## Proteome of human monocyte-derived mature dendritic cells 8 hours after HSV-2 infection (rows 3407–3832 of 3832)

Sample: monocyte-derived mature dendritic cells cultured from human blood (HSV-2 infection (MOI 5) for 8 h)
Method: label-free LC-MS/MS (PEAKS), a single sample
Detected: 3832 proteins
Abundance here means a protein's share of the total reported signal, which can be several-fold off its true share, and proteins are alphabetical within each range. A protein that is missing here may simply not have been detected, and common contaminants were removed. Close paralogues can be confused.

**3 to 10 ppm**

| Gene name | Protein id |
| --- | --- |
| AAAS | Q9NRG9 |
| AARS2 | Q5JTZ9 |
| ACACA | Q13085 |
| ACAP1 | Q15027 |
| ACSF3 | Q4G176 |
| ADCY7 | P51828 |
| ADNP | Q9H2P0 |
| AIF1 | P55008 |
| ANKRD28 | O15084 |
| ANXA3 | P12429 |
| ARFGAP3 | Q9NP61 |
| ARHGAP12 | Q1RLN5 |
| ARHGAP9 | R4GN15 |
| ARHGEF17 | Q96PE2 |
| ARMC10 | Q8N2F6 |
| ASRGL1 | Q7L266 |
| ATG2A | H7C3T2 |
| ATG5 | Q9H1Y0 |
| ATP9B | O43861 |
| ATXN3 | P54252 |
| B4GALT1 | P15291 |
| BIVM-ERCC5 | R4GMW8 |
| BNIP2 | J3KN59 |
| BRD4 | O60885 |
| C12orf43 | G5EA44 |
| C2CD2L | O14523 |
| C4A | A0A0G2JPR0 |
| C6orf106 | Q5TH58 |
| CACUL1 | Q86Y37 |
| CAMSAP1 | Q5T5Y3 |
| CASP6 | P55212 |
| CASP8 | Q14790 |
| CBLB | Q13191 |
| CC2D1B | H7C1U3 |
| CCDC50 | Q8IVM0 |
| CCNDBP1 | H3BR23 |
| CD200R1 | Q8TD46 |
| CDC27 | P30260 |
| CDKN1B | P46527 |
| CFP | E9PAQ1 |
| CHCHD3 | Q9NX63 |
| CNOT4 | O95628 |
| COG7 | P83436 |
| COLEC12 | Q5KU26 |
| COMMD7 | Q86VX2 |
| CPNE8 | Q86YQ8 |
| CPSF4 | C9JEV9 |
| CSNK1A1 | P48729 |
| CSTF2T | Q9H0L4 |
| CTBS | Q01459 |
| CTCF | P49711 |
| CTNNBL1 | Q8WYA6 |
| DBN1 | Q16643 |
| DEF6 | Q9H4E7 |
| DENND4A | Q7Z401 |
| DHX16 | O60231 |
| DICER1 | Q9UPY3 |
| DNM3 | Q9UQ16 |
| DPYD | Q12882 |
| EEFSEC | P57772 |
| ELP1 | O95163 |
| EMB | Q6PCB8 |
| EP400 | Q96L91 |
| ETV3 | P41162 |
| EXOC6 | E7EW84 |
| EXOSC4 | Q9NPD3 |
| FADD | Q13158 |
| FAM177A1 | Q8N128 |
| FBXW11 | Q9UKB1 |
| FCHO2 | Q0JRZ9 |
| FLAD1 | Q8NFF5 |
| FMR1 | G3V0J0 |
| FOXO3 | O43524 |
| GABARAP | O95166 |
| GALNS | P34059 |
| GALNT1 | Q10472 |
| GATAD2A | Q86YP4 |
| GFM2 | Q969S9 |
| GTF2E2 | P29084 |
| H0Y626 | H0Y626 |
| H1-2 | P16403 |
| HAT1 | O14929 |
| IFIH1 | Q9BYX4 |
| IK | Q13123 |
| IMPACT | Q9P2X3 |
| INTS4 | Q96HW7 |
| IREB2 | P48200 |
| IRF9 | Q00978 |
| ITPKB | P27987 |
| KDM3B | Q7LBC6 |
| KIAA0100 | K7EQ86 |
| KIF21A | A0A1B0GV47 |
| KIF3B | O15066 |
| KLC4 | Q9NSK0 |
| KRI1 | Q8N9T8 |
| L3MBTL4 | F8W9S8 |
| LAT2 | Q9GZY6 |
| LCP2 | Q13094 |
| MAPK9 | P45984 |
| MAPKBP1 | O60336 |
| MCM2 | H0Y8E6 |
| MICALL2 | Q8IY33 |
| MKL1 | E7ER32 |
| MLKL | Q8NB16 |
| MRPL19 | P49406 |
| MTA3 | E7EQY4 |
| MTM1 | Q13496 |
| MTMR6 | Q9Y217 |
| MYH11 | P35749 |
| NAAA | Q02083 |
| NADK2 | Q4G0N4 |
| NDUFA11 | Q86Y39 |
| NEDD1 | Q8NHV4 |
| NELFA | A0A0C4DFX9 |
| NELFCD | Q8IXH7 |
| NIPBL | Q6KC79 |
| NMD3 | Q96D46 |
| NME1 | P15531 |
| NQO2 | Q5TD07 |
| NR3C1 | P04150 |
| NTAN1 | Q96AB6 |
| NUDT9 | Q9BW91 |
| OAS1 | P00973 |
| OAS2 | P29728 |
| OAS3 | Q9Y6K5 |
| PANK2 | Q9BZ23 |
| PCCA | P05165 |
| PCLO | Q9Y6V0 |
| PDE4A | P27815 |
| PFKFB3 | Q5W015 |
| PGGT1B | P53609 |
| PHKB | Q93100 |
| PLGRKT | Q9HBL7 |
| POGLUT3 | Q7Z4H8 |
| POGZ | Q7Z3K3 |
| POLR2I | P36954 |
| POP1 | Q99575 |
| PPM1L | Q5SGD2 |
| PPP1R16B | Q96T49 |
| PPTC7 | Q8NI37 |
| PPWD1 | Q96BP3 |
| PRCC | Q92733 |
| PSD3 | Q9NYI0 |
| PSME4 | Q14997 |
| PTGIR | P43119 |
| RAB29 | O14966 |
| RALBP1 | Q15311 |
| RAPGEF6 | Q8TEU7 |
| RASA2 | Q15283 |
| RBBP5 | Q15291 |
| RBM26 | Q5T8P6 |
| RBM33 | H0Y3K4 |
| RBM5 | P52756 |
| RDH14 | Q9HBH5 |
| RETREG2 | Q8NC44 |
| RNASEL | Q05823 |
| RNF14 | D6RA38 |
| RRP12 | Q5JTH9 |
| RTF1 | Q92541 |
| SCAF11 | Q99590 |
| SCFD2 | Q8WU76 |
| SELENOO | A0A087X0Q9 |
| SH3BP5L | Q7L8J4 |
| SLC12A6 | Q9UHW9 |
| SLC25A19 | Q9HC21 |
| SLC25A22 | K4DIB8 |
| SLC9A7 | A0A087WXD1 |
| SMARCA4 | P51532 |
| SMCHD1 | A6NHR9 |
| SNW1 | Q13573 |
| SNX18 | Q96RF0 |
| SOCS2 | O14508 |
| SPRYD7 | Q5W111 |
| SSH3 | Q8TE77 |
| ST14 | Q9Y5Y6 |
| STAG1 | Q8WVM7 |
| STAG2 | Q8N3U4 |
| STAT2 | P52630 |
| STING1 | Q86WV6 |
| STK11IP | Q8N1F8 |
| STRADA | Q7RTN6 |
| STRN4 | F5GYK2 |
| TAB2 | A0A1B0GV57 |
| TBCC | Q15814 |
| TERF2 | Q15554 |
| TIMM10B | Q9Y5J6 |
| TNFRSF1B | P20333 |
| TNIK | Q9UKE5 |
| TRAPPC9 | Q96Q05 |
| TRIM33 | Q9UPN9 |
| TRIO | O75962 |
| TSPAN14 | A6NEP9 |
| TSPAN33 | Q86UF1 |
| UBR2 | Q8IWV8 |
| UQCC2 | Q9BRT2 |
| UVRAG | Q9P2Y5 |
| VAT1L | Q9HCJ6 |
| VPS53 | Q5VIR6 |
| VRK2 | Q86Y07 |
| VWA5A | O00534 |
| WAC | Q9BTA9 |
| WBP11 | Q9Y2W2 |
| WDR4 | P57081 |
| WHAMM | Q8TF30 |
| XAB2 | Q9HCS7 |
| ZC3HAV1 | C9J6P4 |
| ZGPAT | Q8N5A5 |
| ZNF185 | H0Y704 |
| ZNF706 | Q9Y5V0 |

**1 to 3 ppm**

| Gene name | Accession | Organism |
| --- | --- | --- |
| A0A1B0GVI7 | A0A1B0GVI7 | Homo sapiens |
| ABCB7 | O75027 | Homo sapiens |
| ABCC4 | O15439 | Homo sapiens |
| ABI2 | E7EW77 | Homo sapiens |
| AGPAT4 | Q9NRZ5 | Homo sapiens |
| AGTPBP1 | J3KNS1 | Homo sapiens |
| AHNAK2 | Q8IVF2 | Homo sapiens |
| ALDH5A1 | C9J8Q5 | Homo sapiens |
| AMDHD2 | Q9Y303 | Homo sapiens |
| AMPD3 | Q01432 | Homo sapiens |
| ANKMY2 | Q8IV38 | Homo sapiens |
| ARHGEF18 | Q6ZSZ5 | Homo sapiens |
| ARL6IP4 | Q66PJ3 | Homo sapiens |
| ARMC6 | Q6NXE6 | Homo sapiens |
| ARNT | P27540 | Homo sapiens |
| ASNS | P08243 | Homo sapiens |
| ATP13A3 | Q9H7F0 | Homo sapiens |
| BCAP29 | B7Z2L0 | Homo sapiens |
| BOD1L1 | Q8NFC6 | Homo sapiens |
| BTAF1 | O14981 | Homo sapiens |
| C19orf25 | K7EK56 | Homo sapiens |
| C6orf47 | O95873 | Homo sapiens |
| CASP10 | Q92851 | Homo sapiens |
| CC2D1A | Q6P1N0 | Homo sapiens |
| CCDC28B | Q9BUN5 | Homo sapiens |
| CDC73 | Q6P1J9 | Homo sapiens |
| CDIPT | B3KY94 | Homo sapiens |
| CDK17 | F5H6Z0 | Homo sapiens |
| CEP350 | Q5VT06 | Homo sapiens |
| CHD8 | Q9HCK8 | Homo sapiens |
| CHM | P24386 | Homo sapiens |
| CHMP7 | Q8WUX9 | Homo sapiens |
| CLEC16A | Q2KHT3 | Homo sapiens |
| CLUH | I3L2B0 | Homo sapiens |
| CREB1 | P16220 | Homo sapiens |
| CRTC2 | Q53ET0 | Homo sapiens |
| CTNNA2 | P26232 | Homo sapiens |
| DAPK1 | P53355 | Homo sapiens |
| DDX58 | A2A376 | Homo sapiens |
| DENND4C | Q5VZ89 | Homo sapiens |
| DIDO1 | Q9BTC0 | Homo sapiens |
| DIP2B | Q9P265 | Homo sapiens |
| DNAJC1 | Q96KC8 | Homo sapiens |
| DRG2 | A8MZF9 | Homo sapiens |
| ECI2 | O75521 | Homo sapiens |
| EIF4E2 | B9A044 | Homo sapiens |
| ELF1 | A0A0U1RRL5 | Homo sapiens |
| ELP2 | Q6IA86 | Homo sapiens |
| ENDOD1 | O94919 | Homo sapiens |
| EPN2 | E9PBC1 | Homo sapiens |
| ERI3 | H0Y4B0 | Homo sapiens |
| FADS1 | A0A0A0MR51 | Homo sapiens |
| FNTB | P49356 | Homo sapiens |
| GGA3 | Q9NZ52 | Homo sapiens |
| GGT5 | P36269 | Homo sapiens |
| HDAC3 | O15379 | Homo sapiens |
| HDHD3 | Q9BSH5 | Homo sapiens |
| HEATR6 | A0A087WXZ7 | Homo sapiens |
| HLA-B | P01889 | Homo sapiens |
| HOMER3 | Q9NSC5 | Homo sapiens |
| IGLL5 | B9A064 | Homo sapiens |
| IGSF3 | O75054 | Homo sapiens |
| IKZF1 | Q13422 | Homo sapiens |
| INIP | Q9NRY2 | Homo sapiens |
| INPP5B | P32019 | Homo sapiens |
| INTS12 | Q96CB8 | Homo sapiens |
| INTS6 | B3KQH5 | Homo sapiens |
| IPO13 | O94829 | Homo sapiens |
| IPO4 | Q8TEX9 | Homo sapiens |
| IPO8 | O15397 | Homo sapiens |
| JAK1 | P23458 | Homo sapiens |
| JAK3 | P52333 | Homo sapiens |
| KHNYN | O15037 | Homo sapiens |
| KIAA0430 | G8JLP4 | Homo sapiens |
| KIAA1429 | H0YBN5 | Homo sapiens |
| KIF13A | Q9H1H9 | Homo sapiens |
| LRBA | P50851 | Homo sapiens |
| LUC7L | Q9NQ29 | Homo sapiens |
| LYPLAL1 | Q5VWZ2 | Homo sapiens |
| LYZ | P61626 | Homo sapiens |
| MAP3K1 | Q13233 | Homo sapiens |
| MATK | K7EQY5 | Homo sapiens |
| MED13 | Q9UHV7 | Homo sapiens |
| MED23 | Q9ULK4 | Homo sapiens |
| MIB1 | Q86YT6 | Homo sapiens |
| MMGT1 | Q8N4V1 | Homo sapiens |
| MPRIP | J3KSW8 | Homo sapiens |
| MRPL13 | Q9BYD1 | Homo sapiens |
| MT-ND4 | P03905 | Homo sapiens |
| MX1 | P20591 | Homo sapiens |
| MX2 | P20592 | Homo sapiens |
| MZT2B | H7BZ50 | Homo sapiens |
| NAA16 | Q6N069 | Homo sapiens |
| NEDD8 | Q15843 | Homo sapiens |
| NFX1 | Q12986 | Homo sapiens |
| NUP35 | Q8NFH5 | Homo sapiens |
| OSBPL2 | Q9H1P3 | Homo sapiens |
| PAF1 | Q8N7H5 | Homo sapiens |
| PARP9 | Q8IXQ6 | Homo sapiens |
| PAXBP1 | Q9Y5B6 | Homo sapiens |
| PCM1 | Q15154 | Homo sapiens |
| PDK3 | Q15120 | Homo sapiens |
| PHF21A | Q96BD5 | Homo sapiens |
| PHF3 | Q92576 | Homo sapiens |
| PHF6 | Q5JRC6 | Homo sapiens |
| PIK3C2A | O00443 | Homo sapiens |
| PITHD1 | Q9GZP4 | Homo sapiens |
| PLCB1 | H0YCJ2 | Homo sapiens |
| PLS1 | Q14651 | Homo sapiens |
| PMM1 | Q92871 | Homo sapiens |
| PPAT | Q06203 | Homo sapiens |
| PRMT9 | Q6P2P2 | Homo sapiens |
| PRPF38B | Q5VTL8 | Homo sapiens |
| PRPF39 | Q86UA1 | Homo sapiens |
| PTCD3 | Q96EY7 | Homo sapiens |
| PTGR2 | Q8N8N7 | Homo sapiens |
| PUS1 | F5H1S9 | Homo sapiens |
| RAB44 | Q7Z6P3 | Homo sapiens |
| RASAL2 | Q9UJF2 | Homo sapiens |
| RBBP6 | Q7Z6E9 | Homo sapiens |
| RBM6 | P78332 | Homo sapiens |
| RCOR1 | Q9UKL0 | Homo sapiens |
| REEP3 | Q6NUK4 | Homo sapiens |
| RFXAP | O00287 | Homo sapiens |
| RMDN3 | Q96TC7 | Homo sapiens |
| RNF170 | Q96K19 | Homo sapiens |
| RPL26 | J3KTJ8 | Homo sapiens |
| RSF1 | Q96T23 | Homo sapiens |
| RWDD4 | Q6NW29 | Homo sapiens |
| SAMD9 | Q5K651 | Homo sapiens |
| SCAF1 | Q9H7N4 | Homo sapiens |
| SCLY | A0A0A0MQU4 | Homo sapiens |
| SDE2 | Q6IQ49 | Homo sapiens |
| SECISBP2L | Q93073 | Homo sapiens |
| SH2B3 | Q9UQQ2 | Homo sapiens |
| SLC30A5 | Q8TAD4 | Homo sapiens |
| SLMAP | Q14BN4 | Homo sapiens |
| SOWAHC | Q53LP3 | Homo sapiens |
| SPATS2 | Q86XZ4 | Homo sapiens |
| SPG11 | Q96JI7 | Homo sapiens |
| SSFA2 | E9PHV5 | Homo sapiens |
| STXBP1 | A0A1B0GTP9 | Homo sapiens |
| SYNJ1 | J3KPK1 | Homo sapiens |
| TBC1D17 | Q9HA65 | Homo sapiens |
| TBC1D2B | Q9UPU7 | Homo sapiens |
| TCOF1 | Q13428 | Homo sapiens |
| TECPR1 | Q7Z6L1 | Homo sapiens |
| TECPR2 | O15040 | Homo sapiens |
| TMEM87B | Q96K49 | Homo sapiens |
| TNFSF4 | P23510 | Homo sapiens |
| TNRC11 | Q7Z3Z5 | Homo sapiens |
| TPCN1 | B7Z3R2 | Homo sapiens |
| TPM1 | H0YK48 | Homo sapiens |
| TRAF2 | Q12933 | Homo sapiens |
| TRAPPC6A | O75865 | Homo sapiens |
| TRIM38 | O00635 | Homo sapiens |
| TRM2 | P10217 | Human herpesvirus 1 |
| TSC2 | P49815 | Homo sapiens |
| TSSC4 | A6NCC9 | Homo sapiens |
| UBE2E1 | C9J2P0 | Homo sapiens |
| UBE4B | O95155 | Homo sapiens |
| UNC79 | G3V2U4 | Homo sapiens |
| VWA8 | A3KMH1 | Homo sapiens |
| WDR45 | A0A0U1RQG6 | Homo sapiens |
| WDR45B | Q5MNZ6 | Homo sapiens |
| YTHDC2 | Q9H6S0 | Homo sapiens |
| ZNF865 | P0CJ78 | Homo sapiens |
| ZNRF2 | Q8NHG8 | Homo sapiens |

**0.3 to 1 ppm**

| Gene name | Accession | Organism |
| --- | --- | --- |
| AGO4 | Q9HCK5 | Homo sapiens |
| AKAP9 | A0A0A0MRE9 | Homo sapiens |
| ANKRD17 | O75179 | Homo sapiens |
| AP5B1 | Q2VPB7 | Homo sapiens |
| AP5M1 | Q9H0R1 | Homo sapiens |
| ATG2B | Q96BY7 | Homo sapiens |
| BLOC1S3 | Q6QNY0 | Homo sapiens |
| CAB39L | Q9H9S4 | Homo sapiens |
| CARD9 | Q9H257 | Homo sapiens |
| CWC22 | Q9HCG8 | Homo sapiens |
| DCAF1 | Q9Y4B6 | Homo sapiens |
| DDX24 | Q9GZR7 | Homo sapiens |
| EIF4G3 | O43432 | Homo sapiens |
| FAM117A | Q9C073 | Homo sapiens |
| GAS6 | Q14393 | Homo sapiens |
| GLOD4 | F6TLX2 | Homo sapiens |
| GSDME | O60443 | Homo sapiens |
| GTF3C3 | Q9Y5Q9 | Homo sapiens |
| HERC1 | Q15751 | Homo sapiens |
| HIVEP1 | F5H212 | Homo sapiens |
| LAIR1 | A0A0G2JNK8 | Homo sapiens |
| LGALS9B | Q3B8N2 | Homo sapiens |
| LIMD2 | Q9BT23 | Homo sapiens |
| LRCH1 | Q9Y2L9 | Homo sapiens |
| MCUR1 | U3KQP8 | Homo sapiens |
| MTPAP | Q9NVV4 | Homo sapiens |
| NDUFAF7 | Q7L592 | Homo sapiens |
| NUP188 | Q5SRE5 | Homo sapiens |
| NUP37 | Q8NFH4 | Homo sapiens |
| OSBPL1A | Q9BXW6 | Homo sapiens |
| PI4K2B | Q8TCG2 | Homo sapiens |
| PIKFYVE | Q9Y2I7 | Homo sapiens |
| PPIL4 | Q8WUA2 | Homo sapiens |
| PRKACB | A0A087WVC4 | Homo sapiens |
| PTMA | P06454 | Homo sapiens |
| SHMT1 | P34896 | Homo sapiens |
| SIDT2 | F5H8L4 | Homo sapiens |
| SRGAP1 | Q7Z6B7 | Homo sapiens |
| STRIP2 | Q9ULQ0 | Homo sapiens |
| TBCK | Q8TEA7 | Homo sapiens |
| TNFAIP8L3 | Q5GJ75 | Homo sapiens |
| UL9 | P10193 | Human herpesvirus 1 |
| WDR47 | A0A0A0MRE6 | Homo sapiens |
| ZC3H7A | Q8IWR0 | Homo sapiens |

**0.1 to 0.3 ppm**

| Gene | Accession |
| --- | --- |
| EXOSC5 | M0R050 |
| IRAK1 | D3YTB5 |
| UBR5 | E7EMW7 |
| ZFAND5 | O76080 |

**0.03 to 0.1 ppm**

| Gene | Accession |
| --- | --- |
| SP100 | P23497 |